# Proteins in albumin- and IgG-depleted serum from uninfected domestic piglets

Blood was drawn from healthy five-week-old Landrace piglets before infection, as the baseline for a study of porcine pleuropneumonia caused by the bacterium Actinobacillus pleuropneumoniae. The serum was passed through a kit that removes albumin and IgG, the two most abundant serum proteins, so that less abundant proteins are easier to detect. The peptides were labelled with isobaric iTRAQ tags for mass spectrometry.

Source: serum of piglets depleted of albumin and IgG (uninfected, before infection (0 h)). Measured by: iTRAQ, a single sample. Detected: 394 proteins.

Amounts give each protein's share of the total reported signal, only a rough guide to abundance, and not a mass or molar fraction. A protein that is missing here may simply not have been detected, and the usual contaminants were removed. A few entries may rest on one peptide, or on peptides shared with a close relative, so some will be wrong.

Albumin (ALB): 250000 ppm; Alpha-2-macroglobulin (A2M): 150000 ppm; Serotransferrin (TF): 85000 ppm; Complement C3 (C3): 52000 ppm; IgG heavy chain (IGHG): 49000 ppm; Alpha-2-macroglobulin (PZP): 44000 ppm; Inter-alpha-trypsin inhibitor heavy chain H4 (ITIH4): 22000 ppm; Ig mu chain C region (IGHM): 19000 ppm; Ceruloplasmin (I3VKE6): 19000 ppm; Inter-alpha-trypsin inhibitor heavy chain H2 (ITIH2): 17000 ppm; APOB (APOB): 17000 ppm; Serpin domain-containing protein (LOC396685): 15000 ppm; Inter-alpha-trypsin inhibitor heavy chain H1 (ITIH1): 13000 ppm; Apolipoprotein A-I (APOA1): 11000 ppm; Complement component 4A (C4A): 11000 ppm; Haptoglobin (HP): 10000 ppm; Fibronectin (FN1): 9900 ppm; Alpha-1-acid glycoprotein (ORM1): 8600 ppm; Transthyretin (TTR): 6800 ppm; Vitamin D-binding protein (GC): 6700 ppm; Alpha-2-HS-glycoprotein (AHSG): 5900 ppm; Plasma protease C1 inhibitor (SERPING1): 5800 ppm; Serpin family C member 1 (SERPINC1): 5800 ppm; Complement factor B (CFB): 5800 ppm; Ig lambda chain C region (P01846): 5400 ppm; Clusterin (CLU): 4800 ppm; Gelsolin (GSN): 4600 ppm; Inter-alpha-trypsin inhibitor heavy chain H3 (ITIH3): 4500 ppm; Amine oxidase (LOC110256000): 4300 ppm.
Hemopexin (HPX): 4100 ppm; Ig-like domain-containing protein (F1STC5): 3600 ppm; Serpin domain-containing protein (LOC100153899): 3600 ppm; Histidine-rich glycoprotein (HRG): 2700 ppm; Apolipoprotein E (APOE): 2700 ppm; Prothrombin (F2): 2600 ppm; Apolipoprotein A-IV (APOA4): 2400 ppm; Apolipoprotein A-II (APOA2): 2400 ppm; F1RKY2: 2200 ppm; Alpha-1-B glycoprotein (A1BG): 2200 ppm; Plasminogen (PLG): 2100 ppm; Ficolin-2 (FCN2): 2100 ppm; Alpha-1-antichymotrypsin 2 (SERPINA3-2): 2000 ppm; K7GQB8: 2000 ppm; Pigment epithelium-derived factor (SERPINF1): 2000 ppm; IgA heavy chian constant region (IGHA): 1900 ppm; A0A075B7I7: 1800 ppm; Protein AMBP (AMBP): 1600 ppm; Complement component C5 (Q6VPV1): 1600 ppm; Serpin family A member 1 (SERPINA1): 1500 ppm; Angiotensinogen (AGT): 1400 ppm; Vitronectin (VTN): 1300 ppm; von Willebrand factor (VWF): 1300 ppm; Inhibitor of carbonic anhydrase (INHCA): 1300 ppm; Thiol proteinase inhibitor (KNG1): 1200 ppm; Thrombospondin-1 (THBS1): 1100 ppm; Complement component C7 (C7): 1100 ppm; Fetuin B (FETUB): 940 ppm; Serpin domain-containing protein (LOC396684): 940 ppm.
Serpin domain-containing protein (LOC106504545): 850 ppm; Ig-like domain-containing protein (A0A075B7H9): 820 ppm; Sulfhydryl oxidase (QSOX1): 800 ppm; Coagulation factor V (F5): 780 ppm; Adiponectin (ADIPOQ): 770 ppm; Galectin-3-binding protein (LGALS3BP): 720 ppm; Carboxypeptidase N subunit 2 (CPN2): 680 ppm; A0A075B7H6: 670 ppm; Retinol-binding protein 4 (RBP4): 600 ppm; Complement C3 (LOC100517145): 600 ppm; Carboxypeptidase N catalytic chain (CPN1): 590 ppm; Complement regulator factor H (FH): 580 ppm; Complement C1qB (Q69DL4): 570 ppm; Complement C1r (Q69DL3): 540 ppm; Complement component 4 binding protein alpha (C4BPA): 520 ppm; C-type lectin domain family 3 member B (CLEC3B): 520 ppm; Complement component C6 (A0SEH0): 510 ppm; Acrosin (CFI): 510 ppm; Paraoxonase (PON1): 490 ppm; Vinculin (VCL): 490 ppm; Talin-1 (TLN1): 470 ppm; Phosphatidylinositol-glycan-specific phospholipase D (GPLD1): 460 ppm; F1RNP2: 450 ppm; Complement C1s subcomponent (Q69DK8): 440 ppm; Alpha-1-antichymotrypsin 1 (SERPINA3-1): 420 ppm; Complement C1q subcomponent subunit A (C1QA): 420 ppm; Profilin (PFN1): 400 ppm; Serine protease HGFAC (HGFAC): 400 ppm; Lumican (LUM): 370 ppm.
Vitamin K-dependent protein C (PROC): 360 ppm; Coagulation factor XII (F12): 350 ppm; Beta-2-glycoprotein 1 (APOH): 340 ppm; Apolipoprotein M (APOM): 330 ppm; Complement component C9 (C9): 320 ppm; Carboxypeptidase B2 (CPB2): 320 ppm; Afamin (AFM): 300 ppm; Apolipoprotein F (ApoN): 290 ppm; Kallikrein (O97506): 270 ppm; CD5 molecule like (CD5L): 260 ppm; K7GQ48: 260 ppm; Monocyte differentiation antigen CD14 (CD14): 250 ppm; Enolase (ENO1): 250 ppm; Complement C2 (C2): 230 ppm; Ig-like domain-containing protein (LOC100523213): 210 ppm; Serpin B10 (SERPINB10): 190 ppm; Cofilin-1 (CFL1): 190 ppm; Leukocyte elastase inhibitor (SERPINB1): 190 ppm; Vitamin K-dependent protein S (PROS): 190 ppm; Thrombospondin-4 (THBS4): 180 ppm; Filamin-A (FLNA): 180 ppm; Apolipoprotein D (APOD): 180 ppm; Adenomatous polyposis coli protein 2 (APC2): 180 ppm; CD109 antigen (CD109): 170 ppm; Cation-independent mannose-6-phosphate receptor (IGF2R): 170 ppm; Uncharacterized protein (I3L6U3): 170 ppm; Apolipoprotein C-III (APOC3): 170 ppm; Pleckstrin (PLEK): 170 ppm; Serum amyloid P-component (APCS): 160 ppm.
Coagulation factor XIII A chain (F13A1): 160 ppm; Ig-like domain-containing protein (A0A075B7I6): 160 ppm; FERM domain containing kindlin 3 (FERMT3): 140 ppm; Mannose-binding protein A (MBL1): 140 ppm; Exostosin-like 2 (EXTL2): 140 ppm; Actin, alpha skeletal muscle (ACTA1): 140 ppm; Complement component C8 beta chain (C8B): 130 ppm; I3L818: 130 ppm; I3LAQ0: 130 ppm; IgG heavy chian constant region (IGHG5-1): 130 ppm; Glutathione peroxidase 3 (GPX3): 120 ppm; F1SAS3: 120 ppm; Transgelin (TAGLN2): 120 ppm; Phosphoglycerate kinase 1 (PGK1): 120 ppm; Complement C1qC (Q69DK9): 120 ppm; F1S8Y5: 120 ppm; Glyceraldehyde-3-phosphate dehydrogenase (GAPDH): 110 ppm; F1SCE3: 110 ppm; Cystatin C (CST3): 110 ppm; Beta-2-microglobulin (B2M): 110 ppm; F1RS37: 110 ppm; Maltase-glucoamylase 2 (putative) (MGAM2): 110 ppm; Tropomyosin alpha-4 chain (TPM4): 100 ppm; Q95287: 100 ppm; Thyroxine-binding globulin (SERPINA7): 100 ppm; I3LUR7: 99 ppm; Lactotransferrin (LTF): 99 ppm; L-lactate dehydrogenase A chain (LDHA): 98 ppm; F1SLX2: 97 ppm.
Epididymal secretory glutathione peroxidase (GPX5): 95 ppm; Complement component C8 gamma chain (A0SEH3): 94 ppm; I3L5L1: 94 ppm; Complement C8 alpha chain (C8A): 89 ppm; L-lactate dehydrogenase B chain (LDHB): 89 ppm; Peptidyl-prolyl cis-trans isomerase A (PPIA): 88 ppm; Coagulation factor X (F10): 87 ppm; Fibulin-1 (FBLN1): 86 ppm; Myosin-9 (MYH9): 85 ppm; Neural cell adhesion molecule 1 (NCAM1): 84 ppm; Platelet-activating factor acetylhydrolase (PLA2G7): 79 ppm; Adenylyl cyclase-associated protein (CAP1): 77 ppm; N-acetylmuramoyl-L-alanine amidase (PGLYRP2): 76 ppm; Transcription elongation regulator 1 (TCERG1): 73 ppm; IgD heavy chain constant region (IGHD): 72 ppm; Vasorin (VASN): 71 ppm; Peroxiredoxin-6 (PRDX6): 71 ppm; Golgi membrane protein 1 (GOLM1): 71 ppm; F1S9B8: 68 ppm; Apolipoprotein C-II (D3Y264): 68 ppm; Coagulation factor XIII B chain (F13B): 67 ppm; Ig-like domain-containing protein (F1STC2): 66 ppm; Protein kinase C-binding protein NELL2 (NELL2): 62 ppm; Cadherin-5 (CDH5): 61 ppm; Angiotensin-converting enzyme (ACE): 60 ppm; Platelet glycoprotein Ib alpha polypeptide (GP1BA): 57 ppm; F1RXC1: 57 ppm; I3LVJ7: 57 ppm; Fibrinogen A-alpha-chain (Q28936): 56 ppm.
Fibrinogen gamma chain (FGG): 56 ppm; fructose-bisphosphate aldolase (ALDOA): 55 ppm; Alpha-mannosidase (MAN2B1): 54 ppm; I3LNM9: 54 ppm; Serglycin (SRGN): 51 ppm; Secreted phosphoprotein 24 (SPP2): 51 ppm; Plasminogen activator inhibitor 1 (SERPINE1): 49 ppm; Cartilage oligomeric matrix protein (COMP): 48 ppm; Extracellular matrix protein 1 (ECM1): 47 ppm; Proteasome subunit alpha type (PSMA3): 46 ppm; Lipocalin 2 (LCN2): 46 ppm; Ig-like domain-containing protein (F1STC3): 45 ppm; Ras suppressor protein 1 (RSU1): 44 ppm; Proteasome subunit alpha type (PSMA1): 44 ppm; Proteasome subunit alpha type (PSMA6): 43 ppm; PI2 I alpha-protease inhibitor (Q9TR69): 42 ppm; Cadherin-1 (C6EVT4): 39 ppm; Cathelin (NPG2/NPG5/NPG4/…): 39 ppm; Ribonuclease 4 (RNASE4): 39 ppm; Biotinidase (BTD): 38 ppm; Aminopeptidase N (ANPEP): 37 ppm; Interferon, alpha-inducible protein 6 (6-16): 37 ppm; Globin domain-containing protein (LOC100515788): 37 ppm; CD93 molecule (CD93): 36 ppm; I3LSF4: 36 ppm; A0A075B7I2: 35 ppm; Proteasome subunit alpha type-4 (Q29096): 35 ppm; Triosephosphate isomerase (TPI1): 33 ppm; Joining chain of multimeric IgA and IgM (JCHAIN): 33 ppm.
Dipeptidyl peptidase 4 (DPP4): 32 ppm; Cysteine rich secretory protein 3 (CRISP3): 32 ppm; Carbonic anhydrase (CA2): 31 ppm; Desmoglein 2 (DSG2): 30 ppm; Parvin beta (PARVB): 29 ppm; Tyrosine 3-monooxygenase/tryptophan 5-monooxygenase activation protein zeta (YWHAZ): 29 ppm; Transferrin receptor protein 1 (TFRC): 28 ppm; Transforming growth factor-beta-induced protein ig-h3 (TGFBI): 28 ppm; ADP-ribosylation factor (ARF1): 28 ppm; Complement component C6 (C6): 27 ppm; I3L7I1: 27 ppm; Procathepsin L (CTSL): 27 ppm; Apolipoprotein R (APOR): 26 ppm; Tenascin XB (TNXB): 26 ppm; I3LS04: 26 ppm; ADAM metallopeptidase with thrombospondin type 1 motif 13 (ADAMTS13): 25 ppm; Apolipoprotein C-IV (D3Y266): 25 ppm; Coagulation factor IX (F9): 25 ppm; I3LBY5: 24 ppm; Alpha-1,4 glucan phosphorylase (PYGL): 24 ppm; Ectonucleotide pyrophosphatase/phosphodiesterase 2 (ENPP2): 24 ppm; Integrin beta-1 (ITGB1): 24 ppm; I3L5W3: 23 ppm; Receptor-type tyrosine-protein phosphatase gamma (PTPRG): 22 ppm; Alpha-amylase (LOC100153854): 22 ppm; Actinin alpha 4 (ACTN4): 22 ppm; GDH/6PGL endoplasmic bifunctional protein (H6PD): 20 ppm; Collagen type V alpha 1 chain (COL5A1): 20 ppm; Ras-related protein Rab-11A (RAB11A): 20 ppm.
Superoxide dismutase [Cu-Zn] (SOD3): 20 ppm; Hepatocyte growth factor-like protein (MST1): 20 ppm; Laminin subunit beta-1 (LAMB1): 19 ppm; C4b-binding protein beta chain isoform 1 (C4BPB): 19 ppm; NADP-dependent malic enzyme (ME1): 19 ppm; Q29568: 19 ppm; Complement factor D (CFD): 19 ppm; Erythrocyte band 7 integral membrane protein isoform a (STOM_tv1): 18 ppm; F1RHE6: 18 ppm; Fibrinogen beta chain (FGB): 18 ppm; Calcium voltage-gated channel auxiliary subunit alpha2delta 1 (CACNA2D1): 18 ppm; Lipopolysaccharide-binding protein (LBP): 18 ppm; Filamin C (FLNC): 17 ppm; F1S0A2: 17 ppm; Integrin alpha-IIb (GPIIb): 17 ppm; Calponin-2 (CNN2): 17 ppm; CD44 antigen (CD44): 16 ppm; N(4)-(Beta-N-acetylglucosaminyl)-L-asparaginase (AGA): 16 ppm; Ubiquitin-ribosomal protein eL40 fusion protein (UBA52/UBC): 15 ppm; F1RKG8: 15 ppm; Prostaglandin-H2 D-isomerase (PTGDS): 15 ppm; Platelet factor 4 (PF4): 15 ppm; Transaldolase (TALDO1): 14 ppm; F1SA66: 14 ppm; Prolow-density lipoprotein receptor-related protein 1 (LRP1): 14 ppm; Angiogenin (ANG): 14 ppm; Collagen type I alpha 2 chain (COL1A2): 14 ppm; Mimecan (OGN): 13 ppm; Peptidoglycan recognition protein 1 (pglyrp): 13 ppm.
MLV-related proviral Env polyprotein (I3LG75): 13 ppm; Nucleoside diphosphate kinase B (NME2): 13 ppm; Aggrecan G2 domain (Q9BGH3): 12 ppm; Peptidase S1 domain-containing protein (I3LP35): 12 ppm; Creatine kinase B-type (CKB): 12 ppm; Proteasome subunit beta (PSMB8): 12 ppm; Arp2/3 complex 34 kDa subunit (B5APU7): 12 ppm; Proteasome subunit alpha type (PSMA8): 12 ppm; Matrix metalloproteinase-9 (MMP9): 11 ppm; I3LDS4: 11 ppm; Thioredoxin (TXN): 11 ppm; Corticosteroid-binding globulin (Serpina6): 11 ppm; I3LFX2: 11 ppm; Plasma phospholipid transfer protein (PLTP): 11 ppm; Rho GDP-dissociation inhibitor 1 (ARHGDIA): 11 ppm; Aprotinin (B0LXF7): 11 ppm; ADP-ribosylation factor (ARF4): 10 ppm; Cadherin-17 (CDH17): 10 ppm; Peptidyl-glycine alpha-amidating monooxygenase isoform X1 (PAM): 10 ppm; EF-hand domain family member D2 (EFHD2): 9.9 ppm; Rab GDP dissociation inhibitor beta (GDI2): 9.8 ppm; F1ST88: 9.8 ppm; Neuropilin (NRP2): 9.7 ppm; F1SHL9: 9.5 ppm; Cysteine and glycine-rich protein 1 (CSRP1): 9.5 ppm; Vascular endothelial growth factor receptor 3 (FLT4): 9.5 ppm; Lymphocyte cytosolic protein 1 (LCP1): 9.5 ppm; Glia maturation factor (GMFG): 9.5 ppm; F1RS36: 9.3 ppm.
F1SU03: 9.3 ppm; Integrin alpha-2 (ITGA2): 9.2 ppm; Cathepsin D (CTSD): 9.2 ppm; Phosphatidylcholine-sterol acyltransferase (LCAT): 9.1 ppm; Cadherin 6 (CDH6): 9 ppm; F1RJ25: 9 ppm; EGF-containing fibulin-like extracellular matrix protein 1 (EFEMP1): 8.9 ppm; Tenascin (TNC): 8.8 ppm; CCN family member 2 (CCN2): 8.8 ppm; LIM and senescent cell antigen-like-containing domain protein (LIMS1): 8.8 ppm; Scaffold protein ILK (ILK): 8.5 ppm; Osteopontin (SPP1): 8.1 ppm; Angiopoietin-related protein 3 (ANGPTL3): 8.1 ppm; Tyrosine 3-monooxygenase tryptophan 5-monooxygenase activation protein (G9F6X7): 8 ppm; Factor VII-activating protease (HABP2): 7.9 ppm; Acid sphingomyelinase-like phosphodiesterase (SMPDL3B): 7.9 ppm; Ras-related protein Rab-1B (RAB1B): 7.9 ppm; Calpain small subunit 1 (CAPNS1): 7.7 ppm; I3L6K3: 7.6 ppm; I3LSV6: 7.5 ppm; F1SQ60: 7.5 ppm; Myosin light polypeptide 6 (MYL6): 7.4 ppm; Xaa-Pro dipeptidase (PEPD): 7.4 ppm; Alpha-mannosidase (MAN2A1): 7.4 ppm; Complement C1s subcomponent (MASP1): 7.1 ppm; Tropomyosin alpha-3 chain (TPM3): 7.1 ppm; F1SLF0: 7 ppm; I3L5Z3: 6.9 ppm; Fumarylacetoacetase (FAH): 6.8 ppm.
Insulin-like growth factor-binding protein 3 (IGFBP3): 6.8 ppm; Uncharacterized protein (LOC100737881): 6.8 ppm; Four and a half LIM domains protein 1 (FHL1): 6.8 ppm; Catalase (CAT): 6.6 ppm; Proteasome subunit beta type-1 (PSMB1): 6.6 ppm; Malate dehydrogenase, cytoplasmic (MDH1): 6.5 ppm; peptidylprolyl isomerase (FKBP1A): 6.2 ppm; Ig-like domain-containing protein (A0A075B7I9): 6.2 ppm; Collectin-11 (COLEC11): 6.1 ppm; F1S9C9: 6 ppm; Macrophage migration inhibitory factor (MIF): 5.9 ppm; F1RZR6: 5.7 ppm; Aminopeptidase (ERAP1): 5.6 ppm; I3L5Z1: 5.5 ppm; Microtubule-associated protein RP/EB family member 2 (MAPRE2): 5.5 ppm; F1SLX4: 5.2 ppm; MHC class I antigen (SLA-B): 5.1 ppm; Fibrinogen alpha chain (FGA): 4.9 ppm; F1SLB7: 4.8 ppm; I3LI44: 4.7 ppm; F1RM73: 4.7 ppm; I3LLI8: 4.6 ppm; F1SFM2: 4.5 ppm; ATP-dependent (S)-NAD(P)H-hydrate dehydratase (NAXD): 4.3 ppm; Insulin-like growth factor-binding protein complex acid labile subunit (ALS): 4.3 ppm; N-fatty-acyl-amino acid synthase/hydrolase PM20D1 (LOC100519130): 4.3 ppm; I3LQM5: 3.6 ppm; F1S830: 3.6 ppm; Cathepsin B (CTSB): 3.6 ppm.
Caveolae associated protein 2 (CAVIN2): 3.5 ppm; Myocilin (MYOC): 3.5 ppm; Pantetheinase (VNN3): 3.4 ppm; Dystroglycan 1 (DAG1): 3.2 ppm; EH domain-containing protein 1 (EHD1): 3.1 ppm; Glycoprotein 2 (GP2): 3.1 ppm; Ficolin-1 (FCN1): 3.1 ppm; Coagulation factor VII (F7): 3 ppm; Leukocyte cell derived chemotaxin 2 (LECT2): 2.9 ppm; Proteasome subunit alpha type (PSMA2): 2.9 ppm; Corticosteroid-binding globulin (Q8MKD6): 2.7 ppm; E2 ubiquitin-conjugating enzyme (UBE2L3): 2.7 ppm; Asporin (ASPN): 2.5 ppm; F1RQC3: 2.4 ppm; Proteasome activator complex subunit 1 (PSME1): 2.3 ppm; Pancreatic alpha-amylase (AMY2): 2.3 ppm; F1SET0: 2.2 ppm; Thyroglobulin (TG): 2.1 ppm; Proteasome (Prosome, macropain) subunit, beta type, 9 (Large multifunctional protease 2) (PSMB9): 2.1 ppm; F1RT93: 2 ppm; Neuropilin (NRP1): 2 ppm; F1S3T0: 2 ppm; F1RM51: 2 ppm; Actin-related protein 2/3 complex subunit 4 (TTLL3): 1.9 ppm; Collagen alpha-1(XIV) chain (COL14A1): 1.9 ppm; K7GL43: 1.9 ppm; Protein S100-A9 (C3S7K6): 1.8 ppm; Isochorismatase domain-containing protein 1 (ISOC1): 1.7 ppm; Lipase G, endothelial type (LIPG): 1.7 ppm.
Superoxide dismutase [Cu-Zn] (SOD1): 1.7 ppm; Leukotriene A(4) hydrolase (LTA4H): 1.6 ppm; Caspase-3 (CASP3): 1.6 ppm; Collagen type X alpha 1 chain (COL10A1): 1.5 ppm; F2Z5M3: 1.3 ppm; F1RVH5: 1.3 ppm; F1SSB4: 1.2 ppm; C-reactive protein (CRP): 1.2 ppm; Proteasome activator complex subunit 2 (PSME2): 1.2 ppm; Hepatocyte growth factor receptor (MET): 1.1 ppm; Anion exchange protein (SLC4A1): 1.1 ppm; Collagen alpha-1(III) chain preproprotein (COL3A1): 1 ppm; Creatine kinase M-type (CKM): 1 ppm; Serum amyloid A protein (SAA2): 1 ppm; Glucose-6-phosphate isomerase (GPI): 0.8 ppm; Chitinase-3-like protein 1 (CHI3L1): 0.63 ppm; Protein S100 (S100A8): 0.5 ppm.

Albumin and IgG heavy chain still rank near the top, so the depletion was incomplete. The rest of the top of the list is classic plasma: protease inhibitors (alpha-2-macroglobulin, the inter-alpha-trypsin inhibitor heavy chains), transferrin, complement C3 and C4, apolipoproteins and acute-phase proteins such as haptoglobin and alpha-1-acid glycoprotein. The values are each protein's share of the summed intensity, not absolute amounts.